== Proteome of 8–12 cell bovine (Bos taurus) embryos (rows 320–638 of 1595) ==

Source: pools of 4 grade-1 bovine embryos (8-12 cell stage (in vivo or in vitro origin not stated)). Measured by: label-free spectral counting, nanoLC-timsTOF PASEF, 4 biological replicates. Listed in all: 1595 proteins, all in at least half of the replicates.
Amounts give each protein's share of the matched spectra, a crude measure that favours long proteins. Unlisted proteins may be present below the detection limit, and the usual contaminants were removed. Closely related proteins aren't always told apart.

320. FLNB – Filamin B | 0.073%
321. NAPA – Alpha-soluble NSF attachment protein | 0.073%
322. USO1 – General vesicular transport factor p115 | 0.072%
323. TLN2 – Talin 2 | 0.072%
324. ACSL3 – Acyl-CoA synthetase long chain family member 3 | 0.072%
325. AK3 – GTP:AMP phosphotransferase AK3, mitochondrial | 0.072%
326. RAB21 – Ras-related protein Rab-21 | 0.071%
327. MAP4 – Microtubule-associated protein 4 | 0.071%
328. PRKCSH – Glucosidase 2 subunit beta | 0.071%
329. NSFL1C – NSFL1 cofactor p47 | 0.071%
330. PDCD6IP – Programmed cell death 6 interacting protein | 0.071%
331. ENSEMBL:ENSBTAP00000018229 – (Bos taurus) 54 kDa protein | 0.071%
332. COPB1 – Coatomer subunit beta | 0.071%
333. PSMD1 – 26S proteasome non-ATPase regulatory subunit 1 | 0.07%
334. NME2 – Nucleoside diphosphate kinase B | 0.07%
335. TMX1 – Thioredoxin-related transmembrane protein 1 | 0.07%
336. LAMP1 – Lysosome-associated membrane glycoprotein 1 | 0.07%
337. GPI – Glucose-6-phosphate isomerase | 0.07%
338. YWHAG – 14-3-3 protein gamma | 0.07%
339. DNAJC3 – DnaJ homolog subfamily C member 3 | 0.07%
340. SLC25A12 – Solute carrier family 25 member 12 | 0.07%
341. PDHX – Pyruvate dehydrogenase protein X component | 0.07%
342. KIF5B – Kinesin-like protein | 0.069%
343. CFL1 – Cofilin-1 | 0.069%
344. NDUFAB1 – Acyl carrier protein, mitochondrial | 0.068%
345. VDAC2 – Non-selective voltage-gated ion channel VDAC2 | 0.068%
346. THOP1 – Thimet oligopeptidase | 0.068%
347. WTAP – Female-lethal(2)D homolog | 0.068%
348. CD81 – CD81 antigen | 0.067%
349. A8E4P2 – Phenylalanyl-tRNA synthetase beta subunit | 0.067%, seen in 3 of 4
350. STX12 – STX12 protein | 0.067%
351. SCFD1 – Sec1 family domain containing 1 | 0.067%
352. FSD1 – Fibronectin type III and SPRY domain-containing protein 1 | 0.067%
353. CNP – 2',3'-cyclic-nucleotide 3'-phosphodiesterase | 0.067%
354. NT5E – 5'-nucleotidase | 0.067%
355. CARS2 – Cysteine--tRNA ligase, mitochondrial | 0.067%
356. RPLP2 – Large ribosomal subunit protein P2 | 0.067%
357. ACTN1 – Alpha-actinin-1 | 0.066%
358. ACADSB – Short/branched chain specific acyl-CoA dehydrogenase, mitochondrial | 0.066%
359. ALDOC – Fructose-bisphosphate aldolase | 0.066%
360. ACTG1 – Actin, cytoplasmic 2 | 0.066%
361. A1BG – Alpha-1B-glycoprotein | 0.066%
362. CPT2 – Carnitine O-palmitoyltransferase 2, mitochondrial | 0.066%
363. TRIM28 – Tripartite motif containing 28 | 0.065%
364. PFN1 – Profilin-1 | 0.065%
365. RPL18 – Large ribosomal subunit protein eL18 | 0.065%
366. NDUFAF4 – NADH dehydrogenase [ubiquinone] 1 alpha subcomplex assembly factor 4 | 0.064%
367. PARP1 – Poly [ADP-ribose] polymerase | 0.064%
368. DYNLRB1 – Dynein light chain roadblock-type 1 | 0.064%
369. HNRNPK – Heterogeneous nuclear ribonucleoprotein K | 0.064%
370. RABGAP1 – Uncharacterized protein | 0.064%
371. VAPA – Vesicle-associated membrane protein-associated protein A | 0.063%
372. TDRKH – Tudor and KH domain containing | 0.063%
373. PCNA – Proliferating cell nuclear antigen | 0.063%
374. MESD – LRP chaperone MESD | 0.062%
375. MARS1 – Methionine--tRNA ligase, cytoplasmic | 0.062%
376. CFL2 – Cofilin-2 | 0.062%
377. ERLIN2 – Erlin-2 | 0.061%
378. RUVBL2 – RuvB-like 2 | 0.061%
379. ARF1/ARF3 – ADP-ribosylation factor 1 | 0.061%
380. RAB5A – Ras-related protein Rab-5A | 0.061%
381. ARMC10 – Armadillo repeat containing 10 | 0.061%
382. AGK – Acylglycerol kinase | 0.06%
383. ERP44 – Endoplasmic reticulum resident protein 44 | 0.06%
384. ARFIP1 – ADP ribosylation factor interacting protein 1 | 0.06%
385. LSM14B – Uncharacterized protein | 0.06%
386. ATP6V0A1 – V-type proton ATPase 116 kDa subunit a 1 | 0.06%
387. AKAP1 – A-kinase anchoring protein 1 | 0.06%
388. VAT1 – Vesicle amine transport 1 | 0.06%
389. RPLP0 – 60S acidic ribosomal protein P0 | 0.06%
390. PGD – 6-phosphogluconate dehydrogenase, decarboxylating | 0.06%
391. NCLN – Nicalin | 0.06%
392. GFPT1 – Glutamine--fructose-6-phosphate transaminase (isomerizing) | 0.06%
393. TAX1BP1 – Tax1-binding protein 1 homolog | 0.06%
394. TUBB2A – Tubulin beta chain | 0.059%
395. FDPS – Farnesyl pyrophosphate synthase | 0.059%
396. PGS1 – CDP-diacylglycerol--glycerol-3-phosphate 3-phosphatidyltransferase, mitochondrial | 0.059%
397. SEC23A – Protein transport protein Sec23A | 0.059%
398. GRHPR – Glyoxylate and hydroxypyruvate reductase | 0.058%
399. LMAN2 – LMAN2 protein | 0.058%
400. ITGB4 – Integrin beta | 0.058%
401. KGD4 – Alpha-ketoglutarate dehydrogenase component 4 | 0.057%
402. E1BCL3 – Nucleophosmin | 0.057%
403. YWHAQ – 14-3-3 protein theta | 0.057%
404. HIBCH – 3-hydroxyisobutyryl-CoA hydrolase, mitochondrial | 0.057%
405. COPS2 – COP9 signalosome complex subunit 2 | 0.056%
406. PPIB – Peptidyl-prolyl cis-trans isomerase B | 0.056%
407. PSMD4 – 26S proteasome non-ATPase regulatory subunit 4 | 0.056%
408. GLO1 – Lactoylglutathione lyase | 0.056%
409. SIL1 – Nucleotide exchange factor SIL1 | 0.056%
410. FKBP4 – Peptidyl-prolyl cis-trans isomerase FKBP4 | 0.056%
411. SOD1 – Superoxide dismutase [Cu-Zn] | 0.056%
412. COPB2 – Coatomer subunit beta' | 0.056%
413. SHMT2 – Serine hydroxymethyltransferase, mitochondrial | 0.055%
414. CSNK2A1 – Casein kinase II subunit alpha | 0.055%
415. DDOST – Dolichyl-diphosphooligosaccharide--protein glycosyltransferase 48 kDa subunit | 0.055%
416. APOE – Apolipoprotein E | 0.055%, seen in 3 of 4
417. AAAS – Aladin WD repeat nucleoporin | 0.055%
418. RUVBL1 – RuvB-like helicase | 0.055%
419. H2AC20 – Histone H2A type 2-C | 0.055%
420. Ociad1 – OCIA domain-containing protein 1 | 0.055%
421. DNAJB11 – DnaJ homolog subfamily B member 11 | 0.053%
422. DECR1 – 2,4-dienoyl-CoA reductase 1 | 0.053%
423. DPM1 – Dolichol-phosphate mannosyltransferase subunit 1 | 0.053%
424. CDC37 – Hsp90 co-chaperone Cdc37 | 0.053%
425. CCDC22 – Coiled-coil domain-containing protein 22 | 0.053%
426. LNPK – Endoplasmic reticulum junction formation protein lunapark | 0.053%
427. RCN2 – Reticulocalbin 2 | 0.053%
428. SCYL1 – N-terminal kinase-like protein | 0.053%
429. FBXW7 – F-box/WD repeat-containing protein 7 | 0.053%
430. ACTR1A – Actin related protein 1A | 0.053%
431. AHCY – Adenosylhomocysteinase | 0.053%
432. TFG – TFG protein | 0.053%
433. PCMT1 – Protein-L-isoaspartate(D-aspartate) O-methyltransferase | 0.053%
434. UBR4 – Ubiquitin protein ligase E3 component n-recognin 4 | 0.053%
435. RPL9 – Large ribosomal subunit protein uL6 | 0.052%
436. SMC3 – Structural maintenance of chromosomes protein 3 | 0.052%
437. PPID – Peptidyl-prolyl cis-trans isomerase D | 0.052%
438. EHD1 – EH domain-containing protein 1 | 0.052%
439. TBCE – Tubulin-specific chaperone E | 0.052%
440. RPS18 – Small ribosomal subunit protein uS13 | 0.052%
441. p97bcnt2 – Bucentaur-2 | 0.052%
442. ACTR3 – Actin-related protein 3 | 0.052%
443. CAPZB – F-actin-capping protein subunit beta | 0.052%
444. ALDOA – Fructose-bisphosphate aldolase | 0.052%
445. FARSA – Phenylalanine--tRNA ligase | 0.051%
446. ARL8B – ADP-ribosylation factor-like protein 8B | 0.051%
447. RAB3GAP2 – RAB3 GTPase activating non-catalytic protein subunit 2 | 0.051%
448. CCDC6 – Coiled-coil domain containing 6 | 0.051%
449. TIMM13 – Mitochondrial import inner membrane translocase subunit | 0.051%
450. A0A3Q1LR94 – Nucleoplasmin domain-containing protein | 0.051%
451. HADH – Hydroxyacyl-CoA dehydrogenase | 0.051%
452. ATP2C1 – Calcium-transporting ATPase type 2C member 1 | 0.051%
453. APOO – MICOS complex subunit MIC26 | 0.051%
454. LDHB – L-lactate dehydrogenase B chain | 0.051%
455. GCLC – Gamma-ECS | 0.051%
456. NDUFS3 – NADH dehydrogenase [ubiquinone] iron-sulfur protein 3, mitochondrial | 0.05%
457. COPS3 – COP9 signalosome complex subunit 3 | 0.05%
458. ATP2B1 – Calcium-transporting ATPase | 0.05%
459. HSD17B4 – Hydroxysteroid (17-beta) dehydrogenase 4 | 0.05%
460. RPL23A – Large ribosomal subunit protein uL23 | 0.05%
461. AP2A2 – AP-2 complex subunit alpha-2 | 0.05%
462. ARF6 – ADP-ribosylation factor 6 | 0.049%
463. CLIC4 – Chloride intracellular channel protein 4 | 0.049%
464. STRA6 – Receptor for retinol uptake STRA6 | 0.049%
465. ABHD11 – sn-1-specific diacylglycerol lipase ABHD11 | 0.049%, seen in 3 of 4
466. PSMA5 – Proteasome subunit alpha type-5 | 0.049%
467. CFB – Complement factor B | 0.049%
468. OLA1 – Obg-like ATPase 1 | 0.049%
469. GOLGA3 – Golgin A3 | 0.049%
470. GUSB – Beta-glucuronidase | 0.049%
471. FIS1 – Mitochondrial fission 1 protein | 0.049%
472. ARCN1 – Coatomer subunit delta | 0.049%
473. SCAMP3 – Secretory carrier-associated membrane protein 3 | 0.048%
474. SERPINA3-5 – Serpin A3-5 | 0.048%, seen in 3 of 4
475. WASHC4 – WASH complex subunit 4 | 0.048%
476. PSMC6 – 26S proteasome regulatory subunit 10B | 0.048%
477. GNB1 – Guanine nucleotide-binding protein G(I)/G(S)/G(T) subunit beta-1 | 0.048%
478. PSMA2 – Proteasome subunit alpha type-2 | 0.048%
479. PSMD12 – 26S proteasome non-ATPase regulatory subunit 12 | 0.048%
480. EXOG – Exo/endonuclease G | 0.048%
481. PSMD3 – 26S proteasome non-ATPase regulatory subunit 3 | 0.048%
482. CTTN – Cortactin | 0.048%
483. ADA – Adenosine deaminase | 0.048%
484. GHDC – GH3 domain containing | 0.048%
485. RPS3 – Small ribosomal subunit protein uS3 | 0.048%
486. ATP5PD – ATP synthase peripheral stalk subunit d, mitochondrial | 0.047%
487. DARS1 – Aspartate--tRNA ligase, cytoplasmic | 0.047%
488. RAB10 – RAB10 protein | 0.047%
489. GNG12 – Guanine nucleotide-binding protein G(I)/G(S)/G(O) subunit gamma-12 | 0.047%
490. SLC25A1 – Tricarboxylate transport protein, mitochondrial | 0.047%
491. ALDH4A1 – Delta-1-pyrroline-5-carboxylate dehydrogenase, mitochondrial | 0.047%
492. COX4I1 – Cytochrome c oxidase subunit 4 isoform 1, mitochondrial | 0.047%
493. ABHD10 – Palmitoyl-protein thioesterase ABHD10, mitochondrial | 0.047%
494. CYB5R1 – NADH-cytochrome b5 reductase 1 | 0.047%
495. YWHAB – 14-3-3 protein beta/alpha | 0.047%
496. ACADVL – Very long-chain specific acyl-CoA dehydrogenase, mitochondrial | 0.047%
497. RAB18 – Ras-related protein Rab-18 | 0.047%
498. LOC508073 – MAGE domain-containing protein | 0.046%
499. DNAJA2 – DnaJ homolog subfamily A member 2 | 0.046%
500. SLC2A3 – Solute carrier family 2, facilitated glucose transporter member 3 | 0.046%
501. WEE2 – Wee1-like protein kinase | 0.046%
502. PSMC1 – Proteasome 26S subunit, ATPase 1 | 0.046%
503. TSFM – Elongation factor Ts, mitochondrial | 0.046%
504. H1-3/H1-2 – Histone H1.3 | 0.046%
505. GTF2B – Transcription initiation factor IIB | 0.046%
506. ATP5ME – ATP synthase F(0) complex subunit e, mitochondrial | 0.046%
507. BPGM – Bisphosphoglycerate mutase | 0.046%
508. RAB6B – Ras-related protein Rab-6B | 0.046%
509. LRRC59 – Leucine-rich repeat-containing protein 59 | 0.046%
510. G3N0V0 – Uncharacterized protein | 0.046%
511. ABHD12 – Lysophosphatidylserine lipase ABHD12 | 0.046%
512. CTNNB1 – Catenin beta-1 | 0.045%
513. VIM – Vimentin | 0.045%, seen in 3 of 4
514. BCL2L13 – BCL2 like 13 | 0.045%
515. ALDH1A1 – Aldehyde dehydrogenase 1A1 | 0.045%, seen in 3 of 4
516. TWF1 – Twinfilin-1 | 0.044%
517. GALK1 – Galactokinase | 0.044%
518. ATP1B1 – Sodium/potassium-transporting ATPase subunit beta | 0.044%
519. IPO5 – Importin 5 | 0.044%
520. CHMP4B – CHMP4B protein | 0.044%
521. COQ9 – Ubiquinone biosynthesis protein COQ9, mitochondrial | 0.044%
522. GBA1 – Lysosomal acid glucosylceramidase | 0.044%
523. SVIL – Supervillin | 0.044%
524. KPNA2 – Importin subunit alpha | 0.044%
525. UCHL3 – Ubiquitin carboxyl-terminal hydrolase isozyme L3 | 0.044%
526. RPL7 – Large ribosomal subunit protein uL30 | 0.044%
527. SNAP23 – Synaptosomal-associated protein | 0.043%
528. SERPINF1 – Pigment epithelium-derived factor | 0.043%
529. SLC25A22 – Mitochondrial glutamate carrier 1 | 0.043%
530. COPZ1 – Coatomer subunit zeta-1 | 0.043%
531. SMS – Spermine synthase | 0.043%
532. FHIT – Bis(5'-adenosyl)-triphosphatase | 0.042%
533. GLUD1 – Glutamate dehydrogenase 1, mitochondrial | 0.042%
534. AK4 – Adenylate kinase 4, mitochondrial | 0.042%
535. ADSL – Adenylosuccinate lyase | 0.042%
536. RAB27A – Small monomeric GTPase | 0.042%
537. TMEM160 – Transmembrane protein 160 | 0.042%
538. WDR1 – WD repeat-containing protein 1 | 0.042%
539. SURF4 – Surfeit locus protein 4 | 0.042%
540. ANXA2 – Annexin A2 | 0.042%
541. ARF5 – ADP ribosylation factor 5 | 0.042%
542. ERLIN1 – ER lipid raft associated 1 | 0.042%
543. HK1 – Hexokinase | 0.042%
544. SLC25A5 – ADP/ATP translocase 2 | 0.041%
545. GNS – N-acetylglucosamine-6-sulfatase | 0.041%
546. VAMP7 – Vesicle-associated membrane protein 7 | 0.041%
547. TXNDC5 – Uncharacterized protein | 0.041%
548. OSBPL3 – Oxysterol-binding protein | 0.041%
549. MRE11 – Double-strand break repair protein | 0.041%, seen in 3 of 4
550. LOC506828 – Pregnancy zone protein | 0.041%, seen in 3 of 4
551. ENPP1 – Ectonucleotide pyrophosphatase/phosphodiesterase 1 | 0.041%
552. RPL24 – Large ribosomal subunit protein eL24 | 0.041%
553. RPL10 – Large ribosomal subunit protein uL16 | 0.041%
554. GOLGB1 – Golgin B1 | 0.04%
555. RPL4 – Large ribosomal subunit protein uL4 | 0.04%
556. PYCR3 – Pyrroline-5-carboxylate reductase 3 | 0.04%
557. KARS1 – Lysine--tRNA ligase | 0.04%
558. EIF3J – Eukaryotic translation initiation factor 3 subunit J | 0.04%
559. GNAI1 – Guanine nucleotide-binding protein G(i) subunit alpha-1 | 0.04%
560. PSMC4 – 26S proteasome regulatory subunit 6B | 0.04%
561. NNT – NAD(P) transhydrogenase, mitochondrial | 0.04%
562. DDX1 – ATP-dependent RNA helicase DDX1 | 0.04%
563. SEC31A – SEC31 homolog A, COPII coat complex component | 0.04%
564. LOC784932 – SERPIN domain-containing protein | 0.04%
565. REXO2 – Oligoribonuclease, mitochondrial | 0.039%
566. FLOT1 – Flotillin-1 | 0.039%
567. RAB3GAP1 – Rab3 GTPase-activating protein catalytic subunit | 0.039%
568. PPIA – Peptidyl-prolyl cis-trans isomerase A | 0.039%
569. PPP2R1A – Serine/threonine-protein phosphatase 2A 65 kDa regulatory subunit A alpha isoform | 0.039%
570. ANXA4 – Annexin A4 | 0.039%
571. DNAJA4 – DnaJ heat shock protein family (Hsp40) member A4 | 0.039%
572. PCYOX1L – Prenylcysteine oxidase 1-like | 0.039%
573. RPL17 – Large ribosomal subunit protein uL22 | 0.039%
574. NUCB2 – Nucleobindin 2 | 0.039%
575. ASAH1 – Acid ceramidase | 0.039%
576. SYPL1 – Synaptophysin like 1 | 0.039%
577. SFXN4 – Sideroflexin-4 | 0.039%
578. NAP1L1 – Nucleosome assembly protein 1-like 1 | 0.039%
579. PSMB4 – Proteasome subunit beta type-4 | 0.039%
580. ACOT9 – Acyl-coenzyme A thioesterase 9, mitochondrial | 0.039%, seen in 3 of 4
581. ITGA2 – Integrin alpha-2 | 0.039%
582. NCKAP1 – NCK associated protein 1 | 0.039%
583. COX5A – Cytochrome c oxidase subunit 5A, mitochondrial | 0.039%
584. TBL2 – Transducin (Beta)-like 2 | 0.039%
585. FKBP15 – Peptidylprolyl isomerase | 0.039%
586. PSMA7 – Proteasome subunit alpha type-7 | 0.039%
587. ARHGEF37 – Rho guanine nucleotide exchange factor 37 | 0.039%
588. FKBP2 – Peptidyl-prolyl cis-trans isomerase FKBP2 | 0.038%
589. FMR1 – Synaptic functional regulator FMR1 | 0.038%
590. ACTR2 – Actin-related protein 2 | 0.038%
591. IDH1 – Isocitrate dehydrogenase [NADP] cytoplasmic | 0.038%
592. PTRHD1 – Putative peptidyl-tRNA hydrolase PTRHD1 | 0.038%
593. AGPAT5 – 1-acylglycerol-3-phosphate O-acyltransferase 5 | 0.038%
594. FLOT2 – Flotillin-2 | 0.038%
595. HSD17B12 – LOC789567 protein | 0.038%
596. CARS1 – Cysteinyl-tRNA synthetase | 0.038%
597. FAM21A – CAP-ZIP_m domain-containing protein | 0.038%
598. EEF2 – Elongation factor 2 | 0.038%
599. ATP5PB – ATP synthase peripheral stalk subunit b, mitochondrial | 0.038%
600. MCM3 – DNA replication licensing factor MCM3 | 0.038%
601. NBR1 – NBR1 autophagy cargo receptor | 0.038%
602. GSTP1 – Glutathione S-transferase P | 0.038%
603. NAXD – ATP-dependent (S)-NAD(P)H-hydrate dehydratase | 0.038%
604. PLEC – Plectin | 0.038%, seen in 3 of 4
605. RAD23B – UV excision repair protein RAD23 homolog B | 0.038%, seen in 3 of 4
606. ANKFY1 – Ankyrin repeat and FYVE domain containing 1 | 0.038%
607. MRRF – Ribosome-recycling factor, mitochondrial | 0.038%
608. ATL3 – ATL3 protein | 0.038%
609. RDX – Radixin | 0.037%
610. USP28 – Ubiquitin specific peptidase 28 | 0.037%, seen in 3 of 4
611. RPL6 – Large ribosomal subunit protein eL6 | 0.037%
612. F6R4P6 – (Bos taurus) 55 kDa protein | 0.037%
613. RPL11 – Large ribosomal subunit protein uL5 | 0.037%
614. SYNCRIP – Synaptotagmin binding cytoplasmic RNA interacting protein | 0.037%
615. TRAPPC12 – Trafficking protein particle complex 12 | 0.037%
616. TPD52 – Uncharacterized protein | 0.037%
617. UQCRB – Cytochrome b-c1 complex subunit 7 | 0.037%
618. RPSA – Small ribosomal subunit protein uS2 | 0.037%
619. RAB3C – Ras-related protein Rab-3C | 0.036%
620. TBCD – Tubulin-specific chaperone D | 0.036%
621. GYG1 – Glycogenin 1 | 0.036%
622. HTATIP2 – HIV-1 Tat interactive protein 2 | 0.036%
623. CLTA – Clathrin light chain A | 0.036%
624. RPL23 – Large ribosomal subunit protein uL14 | 0.036%, seen in 3 of 4
625. IGF2BP2 – Insulin like growth factor 2 mRNA binding protein 2 | 0.036%
626. CRYZ – Zeta-crystallin | 0.036%
627. RAB8A – Ras-related protein Rab-8A | 0.036%
628. LAMTOR2 – Ragulator complex protein LAMTOR2 | 0.036%
629. SRPRB – Signal recognition particle receptor subunit beta | 0.036%
630. RAB3D – Ras-related protein Rab-3 | 0.036%
631. RAP2C – Ras-related protein Rap-2c | 0.036%
632. CDH1 – Cadherin-1 | 0.036%
633. CHP1 – Calcineurin B homologous protein 1 | 0.036%
634. AFM – Afamin | 0.036%
635. ECI2 – Enoyl-CoA delta isomerase 2 | 0.036%
636. AIMP1 – Aminoacyl tRNA synthetase complex interacting multifunctional protein 1 | 0.035%
637. SLC30A9 – Solute carrier family 30 member 9 | 0.035%
638. RAB14 – Ras-related protein Rab-14 | 0.035%